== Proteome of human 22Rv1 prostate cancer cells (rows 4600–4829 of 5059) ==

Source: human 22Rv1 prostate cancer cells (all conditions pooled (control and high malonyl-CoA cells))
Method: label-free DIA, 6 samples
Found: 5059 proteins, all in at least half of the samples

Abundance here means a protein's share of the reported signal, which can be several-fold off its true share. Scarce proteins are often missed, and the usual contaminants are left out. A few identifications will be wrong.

PKN1 (Serine/threonine-protein kinase N1) | 5.1 ppm, seen in 4 of 6
PHC3 (Polyhomeotic-like protein 3) | 5.1 ppm
FMC1 (Protein FMC1 homolog) | 5 ppm
ADCK1 (AarF domain-containing protein kinase 1) | 5 ppm
ZBTB21 (Zinc finger and BTB domain-containing protein 21) | 5 ppm
DLGAP5 (Disks large-associated protein 5) | 5 ppm
ZNF609 (Zinc finger protein 609) | 5 ppm
FHIP2A (FHF complex subunit HOOK interacting protein 2A) | 5 ppm
CASP2 (Caspase-2) | 5 ppm
DNPEP (Aspartyl aminopeptidase) | 5 ppm
STX18 (Syntaxin-18) | 5 ppm
FAM111B (Serine protease FAM111B) | 5 ppm
RAB2B (Ras-related protein Rab-2B) | 5 ppm
THAP12 (52 kDa repressor of the inhibitor of the protein kinase) | 5 ppm
C12orf57 (Protein C10) | 5 ppm, seen in 5 of 6
NDUFB3 (NADH dehydrogenase [ubiquinone] 1 beta subcomplex subunit 3) | 5 ppm
BDH1 (D-beta-hydroxybutyrate dehydrogenase, mitochondrial) | 5 ppm
NEK7 (Serine/threonine-protein kinase Nek7) | 4.9 ppm
TBC1D24 (TBC1 domain family member 24) | 4.9 ppm
CCDC12 (Coiled-coil domain-containing protein 12) | 4.9 ppm
PPP1R3D (Protein phosphatase 1 regulatory subunit 3D) | 4.9 ppm
RPE (Ribulose-phosphate 3-epimerase) | 4.9 ppm
FANCG (Fanconi anemia group G protein) | 4.9 ppm
RBM5 (RNA-binding protein 5) | 4.9 ppm
SH3BGRL (Adapter SH3BGRL) | 4.9 ppm
TAF5 (Transcription initiation factor TFIID subunit 5) | 4.9 ppm
SELENOI (Ethanolaminephosphotransferase 1) | 4.9 ppm
CCN1 (CCN family member 1) | 4.9 ppm
MAFK (Transcription factor MafK) | 4.9 ppm
GIT2 (ARF GTPase-activating protein GIT2) | 4.8 ppm
PIK3C2B (Phosphatidylinositol 4-phosphate 3-kinase C2 domain-containing subunit beta) | 4.8 ppm
EMSY (BRCA2-interacting transcriptional repressor EMSY) | 4.8 ppm
TBC1D5 (TBC1 domain family member 5) | 4.8 ppm
NIBAN1 (Protein Niban 1) | 4.8 ppm
CDC123 (Translation initiation factor eIF2 assembly protein) | 4.8 ppm
SRR (Serine racemase) | 4.8 ppm
KYAT1 (Kynurenine--oxoglutarate transaminase 1) | 4.8 ppm
TUSC3 (Dolichyl-diphosphooligosaccharide--protein glycosyltransferase subunit TUSC3) | 4.8 ppm
IRAK1 (Interleukin-1 receptor-associated kinase 1) | 4.8 ppm
MYO10 (Unconventional myosin-X) | 4.8 ppm
CTSC (Dipeptidyl peptidase 1) | 4.8 ppm
MUL1 (Mitochondrial ubiquitin ligase activator of NFKB 1) | 4.8 ppm
POLE2 (DNA polymerase epsilon subunit 2) | 4.8 ppm
HUS1 (Checkpoint protein HUS1) | 4.8 ppm
ALKBH2 (DNA oxidative demethylase ALKBH2) | 4.8 ppm
GDE1 (Glycerophosphodiester phosphodiesterase 1) | 4.8 ppm
PDZD8 (PDZ domain-containing protein 8) | 4.8 ppm
PRXL2A (Peroxiredoxin-like 2A) | 4.8 ppm
DNTTIP1 (Deoxynucleotidyltransferase terminal-interacting protein 1) | 4.8 ppm
ATF7IP (Activating transcription factor 7-interacting protein 1) | 4.8 ppm
TFEB (Transcription factor EB) | 4.8 ppm
MTF2 (Metal-response element-binding transcription factor 2) | 4.8 ppm, seen in 5 of 6
RFXAP (Regulatory factor X-associated protein) | 4.7 ppm
NUDT9 (ADP-ribose pyrophosphatase, mitochondrial) | 4.7 ppm
KCNN4 (Intermediate conductance calcium-activated potassium channel protein 4) | 4.7 ppm
NUB1 (NEDD8 ultimate buster 1) | 4.7 ppm
PPP2R5E (Serine/threonine-protein phosphatase 2A 56 kDa regulatory subunit epsilon isoform) | 4.7 ppm, seen in 4 of 6
EVPL (Envoplakin) | 4.7 ppm
HASPIN (Serine/threonine-protein kinase haspin) | 4.7 ppm
ZGPAT (Zinc finger CCCH-type with G patch domain-containing protein) | 4.7 ppm
POLR2M (DNA-directed RNA polymerase II subunit GRINL1A) | 4.7 ppm
PRKAB1 (5'-AMP-activated protein kinase subunit beta-1) | 4.7 ppm
F8A1 (40-kDa huntingtin-associated protein) | 4.7 ppm
PTPRM/PTPRK (Receptor-type tyrosine-protein phosphatase mu) | 4.7 ppm
OSBP2 (Oxysterol-binding protein 2) | 4.7 ppm
TADA1 (Transcriptional adapter 1) | 4.7 ppm
GNL3L (Guanine nucleotide-binding protein-like 3-like protein) | 4.6 ppm, seen in 5 of 6
TIMMDC1 (Complex I assembly factor TIMMDC1, mitochondrial) | 4.6 ppm
TAF6L (TAF6-like RNA polymerase II p300/CBP-associated factor-associated factor 65 kDa subunit 6L) | 4.6 ppm
EDEM3 (ER degradation-enhancing alpha-mannosidase-like protein 3) | 4.6 ppm
SLMAP (Sarcolemmal membrane-associated protein) | 4.6 ppm
MYL6B (Myosin light chain 6B) | 4.6 ppm
HAUS4 (HAUS augmin-like complex subunit 4) | 4.6 ppm
NUF2 (Kinetochore protein Nuf2) | 4.6 ppm
HAUS5 (HAUS augmin-like complex subunit 5) | 4.5 ppm
EPB41L3 (Band 4.1-like protein 3) | 4.5 ppm
OPLAH (5-oxoprolinase) | 4.5 ppm
MCM10 (Protein MCM10 homolog) | 4.5 ppm
AGA (N(4)-(beta-N-acetylglucosaminyl)-L-asparaginase) | 4.5 ppm
GPAT4 (Glycerol-3-phosphate acyltransferase 4) | 4.5 ppm
FIGNL1 (Fidgetin-like protein 1) | 4.5 ppm
DOCK1 (Dedicator of cytokinesis protein 1) | 4.5 ppm
ELL (RNA polymerase II elongation factor ELL) | 4.5 ppm
QTRT1 (Queuine tRNA-ribosyltransferase catalytic subunit 1) | 4.5 ppm
EOGT (EGF domain-specific O-linked N-acetylglucosamine transferase) | 4.5 ppm, seen in 5 of 6
ARRB2 (Beta-arrestin-2) | 4.5 ppm
DHX35 (Probable ATP-dependent RNA helicase DHX35) | 4.5 ppm
PTDSS2 (Phosphatidylserine synthase 2) | 4.5 ppm
FBXO3 (F-box only protein 3) | 4.4 ppm
PNPLA2 (Patatin-like phospholipase domain-containing protein 2) | 4.4 ppm
MINK1 (Misshapen-like kinase 1) | 4.4 ppm
SASS6 (Spindle assembly abnormal protein 6 homolog) | 4.4 ppm
TJAP1 (Tight junction-associated protein 1) | 4.4 ppm
CD81 (CD81 antigen) | 4.4 ppm
ACTBL2 (Beta-actin-like protein 2) | 4.4 ppm
KDM1B (Lysine-specific histone demethylase 2) | 4.4 ppm
MSLN (Mesothelin) | 4.4 ppm, seen in 4 of 6
NUDT3 (Diphosphoinositol polyphosphate phosphohydrolase 1) | 4.4 ppm, seen in 5 of 6
SLC39A10 (Zinc transporter ZIP10) | 4.4 ppm
DDA1 (DET1- and DDB1-associated protein 1) | 4.4 ppm
PIP4K2A (Phosphatidylinositol 5-phosphate 4-kinase type-2 alpha) | 4.4 ppm
TAF1/TAF1L (Transcription initiation factor TFIID subunit 1) | 4.4 ppm
ZZEF1 (Zinc finger ZZ-type and EF-hand domain-containing protein 1) | 4.3 ppm
GEMIN6 (Gem-associated protein 6) | 4.3 ppm
STX8 (Syntaxin-8) | 4.3 ppm
EML1 (Echinoderm microtubule-associated protein-like 1) | 4.3 ppm
CFAP298 (Cilia- and flagella-associated protein 298) | 4.3 ppm
TTC19 (Tetratricopeptide repeat protein 19, mitochondrial) | 4.3 ppm
ZNF330 (Zinc finger protein 330) | 4.3 ppm
PDXP (Chronophin) | 4.3 ppm
SPC25 (Kinetochore protein Spc25) | 4.3 ppm
PHC1 (Polyhomeotic-like protein 1) | 4.3 ppm
GLMN (Glomulin) | 4.3 ppm
FAM118B (Protein FAM118B) | 4.3 ppm
SETD2 (Histone-lysine N-methyltransferase SETD2) | 4.3 ppm
TMEM222 (Transmembrane protein 222) | 4.3 ppm
PARD3 (Partitioning defective 3 homolog) | 4.3 ppm
CCNE1 (G1/S-specific cyclin-E1) | 4.3 ppm
PHKG2 (Phosphorylase b kinase gamma catalytic chain, liver/testis isoform) | 4.2 ppm, seen in 5 of 6
MCAT (Malonyl-CoA-acyl carrier protein transacylase, mitochondrial) | 4.2 ppm
RIOK2 (Serine/threonine-protein kinase RIO2) | 4.2 ppm, seen in 5 of 6
INTS15 (Integrator complex subunit 15) | 4.2 ppm
INTS10 (Integrator complex subunit 10) | 4.2 ppm
CEP55 (Centrosomal protein of 55 kDa) | 4.2 ppm
MOCS3 (Adenylyltransferase and sulfurtransferase MOCS3) | 4.2 ppm, seen in 5 of 6
PUSL1 (tRNA pseudouridine synthase-like 1) | 4.2 ppm
CEP170B (Centrosomal protein of 170 kDa protein B) | 4.2 ppm
HAUS3 (HAUS augmin-like complex subunit 3) | 4.2 ppm
SCRN3 (Secernin-3) | 4.1 ppm
SARAF (Store-operated calcium entry-associated regulatory factor) | 4.1 ppm
RALBP1 (RalA-binding protein 1) | 4.1 ppm
NFKBIB (NF-kappa-B inhibitor beta) | 4.1 ppm
SPTA1 (Spectrin alpha chain, erythrocytic 1) | 4.1 ppm
FHL3 (Four and a half LIM domains protein 3) | 4.1 ppm
AIRIM (AFG2-interacting ribosome maturation factor) | 4.1 ppm
UBE2G1 (Ubiquitin-conjugating enzyme E2 G1) | 4.1 ppm
DLGAP4 (Disks large-associated protein 4) | 4.1 ppm
TIPIN (TIMELESS-interacting protein) | 4.1 ppm
KCTD9 (BTB/POZ domain-containing protein KCTD9) | 4.1 ppm
TRIM11 (E3 ubiquitin-protein ligase TRIM11) | 4.1 ppm
NHEJ1 (Non-homologous end-joining factor 1) | 4.1 ppm
STK38L (Serine/threonine-protein kinase 38-like) | 4.1 ppm
SLC19A2 (Thiamine transporter 1) | 4.1 ppm
GRAMD1A (Protein Aster-A) | 4.1 ppm
TACC2 (Transforming acidic coiled-coil-containing protein 2) | 4.1 ppm
HTRA1 (Serine protease HTRA1) | 4.1 ppm
OTUD5 (OTU domain-containing protein 5) | 4 ppm
DCTN3 (Dynactin subunit 3) | 4 ppm
TCEAL1 (Transcription elongation factor A protein-like 1) | 4 ppm, seen in 5 of 6
STAT2 (Signal transducer and activator of transcription 2) | 4 ppm
GPR108 (Protein GPR108) | 4 ppm, seen in 5 of 6
KANK1 (KN motif and ankyrin repeat domain-containing protein 1) | 4 ppm
BCL9L (B-cell CLL/lymphoma 9-like protein) | 4 ppm
EP300 (Histone acetyltransferase p300) | 4 ppm
MAX (Protein max) | 3.9 ppm
CLASRP (CLK4-associating serine/arginine rich protein) | 3.9 ppm
POGLUT1 (Protein O-glucosyltransferase 1) | 3.9 ppm
ASCC2 (Activating signal cointegrator 1 complex subunit 2) | 3.9 ppm, seen in 5 of 6
BECN1 (Beclin-1) | 3.9 ppm, seen in 5 of 6
CPTP (Ceramide-1-phosphate transfer protein) | 3.9 ppm, seen in 4 of 6
CAMSAP3 (Calmodulin-regulated spectrin-associated protein 3) | 3.9 ppm
NFRKB (Nuclear factor related to kappa-B-binding protein) | 3.9 ppm
SLC7A6 (Y+L amino acid transporter 2) | 3.9 ppm
POFUT2 (GDP-fucose protein O-fucosyltransferase 2) | 3.9 ppm
RPUSD3 (Mitochondrial mRNA pseudouridine synthase RPUSD3) | 3.9 ppm
SKP2 (S-phase kinase-associated protein 2) | 3.9 ppm
RNF121 (E3 ubiquitin ligase RNF121) | 3.8 ppm
KLHL11 (Kelch-like protein 11) | 3.8 ppm
ST7 (Suppressor of tumorigenicity 7 protein) | 3.8 ppm
PIAS1/PIAS2 (E3 SUMO-protein ligase PIAS1) | 3.8 ppm
BRIP1 (Fanconi anemia group J protein) | 3.8 ppm
ARB2A (Cotranscriptional regulator ARB2A) | 3.8 ppm
DTNBP1 (Dysbindin) | 3.8 ppm
ZNF281 (Zinc finger protein 281) | 3.8 ppm
NSMCE1 (Non-structural maintenance of chromosomes element 1 homolog) | 3.8 ppm
IPO13 (Importin-13) | 3.8 ppm
YEATS4 (YEATS domain-containing protein 4) | 3.8 ppm
USP4 (Ubiquitin carboxyl-terminal hydrolase 4) | 3.8 ppm
GNAO1 (Guanine nucleotide-binding protein G(o) subunit alpha) | 3.8 ppm
STRN4 (Striatin-4) | 3.8 ppm
NFKBIL1 (NF-kappa-B inhibitor-like protein 1) | 3.7 ppm
RP2 (Protein XRP2) | 3.7 ppm
SPINDOC (Spindlin interactor and repressor of chromatin-binding protein) | 3.7 ppm
KCTD5 (BTB/POZ domain-containing protein KCTD5) | 3.7 ppm
GTF2A2 (Transcription initiation factor IIA subunit 2) | 3.7 ppm
PRMT6 (Protein arginine N-methyltransferase 6) | 3.7 ppm
CDS2/CDS1 (Phosphatidate cytidylyltransferase 2) | 3.7 ppm
SDC1 (Syndecan-1) | 3.7 ppm
H6PD (GDH/6PGL endoplasmic bifunctional protein) | 3.7 ppm
CHEK1 (Serine/threonine-protein kinase Chk1) | 3.7 ppm
IKBKB (Inhibitor of nuclear factor kappa-B kinase subunit beta) | 3.7 ppm
FOXC2/FOXS1/FOXC1 (Forkhead box protein C2) | 3.7 ppm, seen in 5 of 6
MAD2L2 (Mitotic spindle assembly checkpoint protein MAD2B) | 3.7 ppm
TTL (Tubulin--tyrosine ligase) | 3.7 ppm
BCAM (Basal cell adhesion molecule) | 3.7 ppm
CDC20 (Cell division cycle protein 20 homolog) | 3.6 ppm
CD2AP (CD2-associated protein) | 3.6 ppm
HMGCL (Hydroxymethylglutaryl-CoA lyase, mitochondrial) | 3.6 ppm
REPS1 (RalBP1-associated Eps domain-containing protein 1) | 3.6 ppm
CAMK1/CAMK1D (Calcium/calmodulin-dependent protein kinase type 1) | 3.6 ppm
FCHO2 (F-BAR domain only protein 2) | 3.6 ppm
AHCYL2 (Adenosylhomocysteinase 3) | 3.6 ppm
SAV1 (Protein salvador homolog 1) | 3.5 ppm
SCAI (Protein SCAI) | 3.5 ppm
PLXNA4/PLXNA1 (Plexin-A4) | 3.5 ppm
FRG1 (Protein FRG1) | 3.5 ppm
TTK (Dual specificity protein kinase TTK) | 3.5 ppm
ARID4A (AT-rich interactive domain-containing protein 4A) | 3.5 ppm
ANKS1A (Ankyrin repeat and SAM domain-containing protein 1A) | 3.5 ppm
TAF8 (Transcription initiation factor TFIID subunit 8) | 3.5 ppm, seen in 5 of 6
TRIM21 (E3 ubiquitin-protein ligase TRIM21) | 3.5 ppm
AMACR (Alpha-methylacyl-CoA racemase) | 3.5 ppm
GLT8D1 (Glycosyltransferase 8 domain-containing protein 1) | 3.5 ppm
CKAP2L (Cytoskeleton-associated protein 2-like) | 3.5 ppm
TTC17 (Tetratricopeptide repeat protein 17) | 3.5 ppm
KIF3A (Kinesin-like protein KIF3A) | 3.5 ppm
UBN1 (Ubinuclein-1) | 3.5 ppm
MRTFB (Myocardin-related transcription factor B) | 3.5 ppm
ASTE1 (Single-strand DNA endonuclease ASTE1) | 3.4 ppm, seen in 4 of 6
SCLY (Selenocysteine lyase) | 3.4 ppm
ANKRD54 (Ankyrin repeat domain-containing protein 54) | 3.4 ppm
MITD1 (MIT domain-containing protein 1) | 3.4 ppm
RAD1 (Cell cycle checkpoint protein RAD1) | 3.4 ppm
RXRA/RXRG (Retinoic acid receptor RXR-alpha) | 3.4 ppm
TRAPPC4 (Trafficking protein particle complex subunit 4) | 3.4 ppm
PPM1B (Protein phosphatase 1B) | 3.4 ppm
XYLB (Xylulose kinase) | 3.4 ppm
SCARB1 (Scavenger receptor class B member 1) | 3.4 ppm
RIOK3 (Serine/threonine-protein kinase RIO3) | 3.4 ppm
COMMD10 (COMM domain-containing protein 10) | 3.4 ppm